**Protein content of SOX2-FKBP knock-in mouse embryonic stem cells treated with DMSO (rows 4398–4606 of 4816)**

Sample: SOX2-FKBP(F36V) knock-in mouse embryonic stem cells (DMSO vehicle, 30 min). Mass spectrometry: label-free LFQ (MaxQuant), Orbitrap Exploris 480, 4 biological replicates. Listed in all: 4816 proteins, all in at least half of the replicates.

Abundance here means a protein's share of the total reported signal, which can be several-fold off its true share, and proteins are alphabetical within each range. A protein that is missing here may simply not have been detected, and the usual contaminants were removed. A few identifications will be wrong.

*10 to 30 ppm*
• Mitochondrial potassium channel ATP-binding subunit (Abcb8)
• Palmitoyl-protein thioesterase ABHD10, mitochondrial (Abhd10)
• Peroxisomal acyl-coenzyme A oxidase 3 (Acox3)
• AT-rich interactive domain-containing protein 4A (Arid4a)
• AT-rich interactive domain-containing protein 5B (Arid5b)
• Sarcoplasmic/endoplasmic reticulum calcium ATPase 3 (Atp2a3)
• Beta-1,4-N-acetylgalactosaminyltransferase 3 (B4galnt3)
• BAG family molecular chaperone regulator 4 (Bag4)
• BCL2/adenovirus E1B 19 kDa protein-interacting protein 3-like (Bnip3l)
• Chromobox protein homolog 2 (Cbx2)
• Coiled-coil domain-containing protein 14 (Ccdc14)
• Cdc42 effector protein 4 (Cdc42ep4)
• Cyclin-dependent kinase inhibitor 1B (Cdkn1b)
• Centromere protein O (Cenpo)
• Citramalyl-CoA lyase, mitochondrial (Clybl)
• Complement component receptor 1-like protein (Cr1l)
• DDB1- and CUL4-associated factor 11 (Dcaf11)
• DNA damage-binding protein 2 (Ddb2)
• D-glutamate cyclase, mitochondrial (Dglucy)
• Protein diaphanous homolog 3 (Diaph3)
• Rho GTPase-activating protein 7 (Dlc1)
• DmX-like protein 1 (Dmxl1)
• Denticleless protein homolog (Dtl)
• tRNA-dihydrouridine(16/17) synthase [NAD(P)(+)]-like (Dus1l)
• ELL-associated factor 1 (Eaf1)
• ER degradation-enhancing alpha-mannosidase-like protein 3 (Edem3)
• Endoglin (Eng)
• Cytosolic endo-beta-N-acetylglucosaminidase (Engase)
• Beta-enolase (Eno3)
• Ectonucleotide pyrophosphatase/phosphodiesterase family member 3 (Enpp3)
• Band 4.1-like protein 5 (Epb41l5)
• Exocyst complex component 5 (Exoc5)
• Fructose-1,6-bisphosphatase isozyme 2 (Fbp2)
• F-box only protein 38 (Fbxo38)
• Four and a half LIM domains protein 1 (Fhl1)
• Protein furry homolog (Fry)
• Alpha-(1,6)-fucosyltransferase (Fut8)
• Gametogenetin-binding protein 2 (Ggnbp2)
• Vasculin-like protein 1 (Gpbp1l1)
• G-protein coupled receptor-associated sorting protein 1 (Gprasp1)
• Glutathione peroxidase 2 (Gpx2)
• HEAT repeat-containing protein 6 (Heatr6)
• Inositol 1,4,5-trisphosphate-gated calcium channel ITPR3 (Itpr3)
• KN motif and ankyrin repeat domain-containing protein 4 (Kank4)
• KAT8 regulatory NSL complex subunit 3 (Kansl3)
• Kinesin-like protein KIF18A (Kif18a)
• Histone-lysine N-methyltransferase KMT5C (Kmt5c)
• U7 snRNA-associated Sm-like protein LSm11 (Lsm11)
• Mitogen-activated protein kinase kinase kinase 4 (Map3k4)
• Mitogen-activated protein kinase kinase kinase kinase 3 (Map4k3)
• N6-Methyl-AMP deaminase (Mapda)
• Protein MIS12 homolog (Mis12)
• Protein MMS22-like (Mms22l)
• Ras-related protein M-Ras (Mras)
• Large ribosomal subunit protein uL10m (Mrpl10)
• Myocardin-related transcription factor B (Mrtfb)
• Mitochondrial transcription rescue factor 1 (Mtres1)
• Nuclear envelope integral membrane protein 1 (Nemp1)
• Nodal (Nodal)
• Oxidized purine nucleoside triphosphate hydrolase (Nudt1)
• Nucleoporin Nup43 (Nup43)
• Peflin (Pef1)
• Pleckstrin homology-like domain family A member 3 (Phlda3)
• Pentatricopeptide repeat-containing protein 1, mitochondrial (Ptcd1)
• Glutamyl-tRNA(Gln) amidotransferase subunit A, mitochondrial (Qrsl1)
• Rab9 effector protein with kelch motifs (Rabepk)
• Retinoblastoma-like protein 1 (Rbl1)
• RING finger protein 214 (Rnf214)
• RNA polymerase I-specific transcription initiation factor RRN3 (Rrn3)
• NAD(P)H oxidoreductase RTN4IP1, mitochondrial (Rtn4ip1)
• Scm-like with four MBT domains protein 2 (Sfmbt2)
• Transcription factor Sp2 (Sp2)
• Spindlin interactor and repressor of chromatin-binding protein (Spindoc)
• Suppressor of fused homolog (Sufu)
• Transcription factor SPT20 homolog (Supt20h)
• TBC1 domain family member 24 (Tbc1d24)
• TATA-box-binding protein (Tbp/Tbpl2)
• Transcription factor 7-like 1 (Tcf7l1)
• Methylcytosine dioxygenase TET2 (Tet2)
• Inactive serine/threonine-protein kinase TEX14 (Tex14)
• Mitochondrial import inner membrane translocase subunit Tim10 (Timm10)
• Cell cycle control protein 50A (Tmem30a)
• Trinucleotide repeat-containing gene 6C protein (Tnrc6c)
• Taperin (Tprn)
• tRNA dimethylallyltransferase (Trit1)
• Protein unc-119 homolog A (Unc119)
• Ubiquitin carboxyl-terminal hydrolase 16 (Usp16)
• Ubiquitin carboxyl-terminal hydrolase 22 (Usp22)
• Vacuolar protein sorting-associated protein 41 homolog (Vps41)
• Vacuolar protein sorting-associated protein 45 (Vps45)
• XIAP-associated factor 1 (Xaf1)
• Zinc finger CCCH-type with G patch domain-containing protein (Zgpat)
• Zinc finger protein 148 (Znf148)
• Zinc finger protein 654 (Znf654)

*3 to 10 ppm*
• ATP-binding cassette sub-family B member 10, mitochondrial (Abcb10)
• Protein Abitram (Abitram)
• BRCA1-A complex subunit Abraxas 1 (Abraxas1)
• Succinate-semialdehyde dehydrogenase, mitochondrial (Aldh5a1)
• Chitobiosyldiphosphodolichol beta-mannosyltransferase (Alg1)
• AMMECR1-like protein (Ammecr1l)
• Ankyrin repeat domain-containing protein 10 (Ankrd10)
• AP-1 complex subunit mu-2 (Ap1m2)
• Amyloid-beta A4 precursor protein-binding family A member 3 (Apba3)
• ATPase family AAA domain-containing protein 5 (Atad5)
• Phospholipid-transporting ATPase 11C (Atp11c)
• Methylglutaconyl-CoA hydratase, mitochondrial (Auh)
• Bridging integrator 3 (Bin3)
• Bromodomain and PHD finger-containing protein 3 (Brpf3)
• Coiled-coil domain-containing protein 127 (Ccdc127)
• Centrosomal protein CCDC61 (Ccdc61)
• Cyclin-dependent kinase 2-associated protein 1 (Cdk2ap1/Cdk2ap2)
• Threonylcarbamoyladenosine tRNA methylthiotransferase (Cdkal1)
• Centromere protein Q (Cenpq)
• Chromosome transmission fidelity protein 8 homolog (Chtf8)
• Dual specificity protein kinase CLK1 (Clk1/Clk4)
• Protein disulfide isomerase Creld1 (Creld1)
• CXXC-type zinc finger protein 5 (Cxxc5)
• DCN1-like protein 1 (Dcun1d1)
• Probable ATP-dependent RNA helicase DDX28 (Ddx28)
• Dimethylglycine dehydrogenase, mitochondrial (Dmgdh)
• DNA (cytosine-5)-methyltransferase 3B (Dnmt3b)
• Evolutionarily conserved signaling intermediate in Toll pathway, mitochondrial (Ecsit)
• EH domain-binding protein 1 (Ehbp1)
• ETS-related transcription factor Elf-2 (Elf2)
• Enhancer of polycomb homolog 1 (Epc1)
• Exonuclease 3'-5' domain-containing protein 2 (Exd2)
• Serine protease FAM111A (Fam111a)
• FERM, ARHGEF and pleckstrin domain-containing protein 1 (Farp1)
• F-box only protein 42 (Fbxo42)
• Focadhesin (Focad)
• FAD-dependent oxidoreductase domain-containing protein 1 (Foxred1)
• Intron Large complex component GCFC2 (Gcfc2)
• GDP-D-glucose phosphorylase 1 (Gdpgp1)
• Glucose-induced degradation protein 8 homolog (Gid8)
• Growth factor receptor-bound protein 10 (Grb10)
• Glutathione S-transferase kappa 1 (Gstk1)
• Intraflagellar transport protein 22 homolog (Ift22)
• Phosphatidylinositol 3,4,5-trisphosphate 5-phosphatase 2 (Inppl1)
• Lysophosphatidic acid receptor 1 (Lpar1)
• Volume-regulated anion channel subunit LRRC8D (Lrrc8d)
• Lipolysis-stimulated lipoprotein receptor (Lsr)
• Membrane-associated guanylate kinase, WW and PDZ domain-containing protein 1 (Magi1)
• Epididymis-specific alpha-mannosidase (Man2b2)
• Mitogen-activated protein kinase kinase kinase kinase 1 (Map4k1)
• Mediator of RNA polymerase II transcription subunit 16 (Med16)
• eEF1A lysine and N-terminal methyltransferase (Mettl13)
• Lysosomal dipeptide transporter MFSD1 (Mfsd1)
• Migration and invasion enhancer 1 (Mien1)
• GATOR2 complex protein MIOS (Mios)
• Molybdenum cofactor sulfurase (Mocos)
• MRG/MORF4L-binding protein (Mrgbp)
• Large ribosomal subunit protein uL30m (Mrpl30)
• Ribosome-recycling factor, mitochondrial (Mrrf)
• Deubiquitinase MYSM1 (Mysm1)
• Mitotic-spindle organizing protein 2 (Mzt2)
• Arginine-hydroxylase NDUFAF5, mitochondrial (Ndufaf5)
• Protein arginine methyltransferase NDUFAF7, mitochondrial (Ndufaf7)
• Neugrin (Ngrn)
• Nucleolar protein 12 (Nol12)
• 5'-nucleotidase domain-containing protein 1 (Nt5dc1)
• Cancer-related nucleoside-triphosphatase homolog (Ntpcr)
• Uridine diphosphate glucose pyrophosphatase NUDT14 (Nudt14)
• Paralemmin-1 (Palm)
• PDZ domain-containing protein 11 (Pdzd11)
• Piezo-type mechanosensitive ion channel component 1 (Piezo1)
• 1-phosphatidylinositol 4,5-bisphosphate phosphodiesterase delta-3 (Plcd3)
• Plexin-A1 (Plxna1)
• Liprin-beta-1 (Ppfibp1)
• Serine/threonine-protein phosphatase 4 regulatory subunit 3B (Ppp4r3b)
• cAMP-dependent protein kinase catalytic subunit beta (Prkacb)
• Protein Njmu-R1 (Q9CYI0)
• RAD51-associated protein 1 (Rad51ap1)
• DNA repair and recombination protein RAD54B (Rad54b)
• Roquin-1 (Rc3h1)
• ATP-dependent DNA helicase Q1 (Recql)
• SH2B adapter protein 1 (Sh2b1)
• Suppressor of IKBKE 1 (Sike1)
• SIN3-HDAC complex-associated factor (Sinhcaf)
• Signal-induced proliferation-associated 1-like protein 1 (Sipa1l1)
• NAD-dependent protein deacetylase sirtuin-2 (Sirt2)
• Homeobox protein SIX4 (Six4)
• Choline transporter-like protein 1 (Slc44a1)
• Sphingomyelin phosphodiesterase 2 (Smpd2)
• Sorting nexin-8 (Snx8)
• Spastin (Spast)
• Synaptogyrin-1 (Syngr1)
• Synergin gamma (Synrg)
• Phosphatidate cytidylyltransferase, mitochondrial (Tamm41)
• Putative deoxyribonuclease TATDN3 (Tatdn3)
• TBC1 domain family member 1 (Tbc1d1)
• TBC1 domain family member 2A (Tbc1d2)
• TBC1 domain family member 22A (Tbc1d22a)
• Tudor domain-containing protein 3 (Tdrd3)
• Transmembrane protein 126A (Tmem126a)
• Transmembrane protein 161A (Tmem161a)
• Tripartite motif-containing protein 26 (Trim26)
• Tripartite motif-containing protein 59 (Trim59)
• tRNA methyltransferase 10 homolog A (Trmt10a)
• tRNA:m(4)X modification enzyme TRM13 homolog (Trmt13)
• Ubiquinol-cytochrome c reductase complex assembly factor 2 (Uqcc2)
• WASH complex subunit 3 (Washc3)
• WD repeat-containing protein 44 (Wdr44)
• WD repeat-containing protein 91 (Wdr91)
• WW domain-containing oxidoreductase (Wwox)
• Xyloside xylosyltransferase 1 (Xxylt1)
• Zinc finger protein 42 (Zfp42)
• Zinc finger protein 518B (Znf518b)
• Zinc finger protein 592 (Znf592)
• Zinc finger protein 609 (Znf609)